# Dmel\CG9641 (LD20423p) in Drosophila melanogaster

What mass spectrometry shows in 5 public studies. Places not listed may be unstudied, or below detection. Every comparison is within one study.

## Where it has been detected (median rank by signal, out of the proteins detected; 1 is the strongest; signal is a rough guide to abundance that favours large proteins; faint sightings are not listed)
testis — no. 390 of 5700 (1 study)
prepupa — no. 2500 of 6900 (1 study)
larva — no. 3300 of 5000 (1 study)

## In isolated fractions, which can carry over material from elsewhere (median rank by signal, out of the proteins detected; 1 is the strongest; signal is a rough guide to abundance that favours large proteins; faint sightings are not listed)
Kc167 cells, nucleus — no. 1000 of 3600 (1 study)

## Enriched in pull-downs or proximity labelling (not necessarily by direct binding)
Staufen-GFP pull-down vs GFP alone — anti-GFP pull-downs from ovaries of transgenic Drosophila melanogaster flies — quantified only in Staufen (n=3)
poly(A:U) vs poly(U) — nucleic acid affinity pull-downs from lysates of Drosophila melanogaster S2 cells — quantified only in poly(A:U) (n=3)